CCDC25 Coiled-coil domain-containing protein 25, Bos taurus [Q3SZX8]

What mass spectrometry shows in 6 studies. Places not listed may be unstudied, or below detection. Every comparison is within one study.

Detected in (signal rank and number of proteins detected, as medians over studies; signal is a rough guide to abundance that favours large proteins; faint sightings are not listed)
myoblasts — no. 1500 of 4800 (1 study)
granulosa cells — no. 1600 of 4100 (1 study)
submandibular gland — no. 1800 of 3100 (1 study)
kidney — no. 3000 of 5200 (1 study)
arcuate nucleus — no. 2800 of 4300 (1 study)
testis — no. 2900 of 4400 (1 study)

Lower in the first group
primary bovine myoblast lines derived from skeletal muscle and expanded in culture; conventional differentiation medium vs undifferentiated myoblasts in myoblast medium: 1.9-fold (n=2)